ACCSL (Probable inactive 1-aminocyclopropane-1-carboxylate synthase-like protein 2) in Homo sapiens [Q4AC99]

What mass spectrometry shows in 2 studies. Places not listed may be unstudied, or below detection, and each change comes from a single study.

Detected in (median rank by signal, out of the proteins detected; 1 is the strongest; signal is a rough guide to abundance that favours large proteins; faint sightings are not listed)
2-cell embryo; no. 520 of 6100 (1 study)
blastocyst; no. 1300 of 5800 (1 study)
germinal vesicle oocytes; no. 3400 of 6000 (1 study)

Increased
2-cell embryo vs germinal vesicle oocyte [human oocytes and preimplantation embryos from clinically discarded material]: 55x (n=2)
in vivo matured MII vs germinal vesicle stage [human oocytes]: quantified only in In vivo matured (n=12)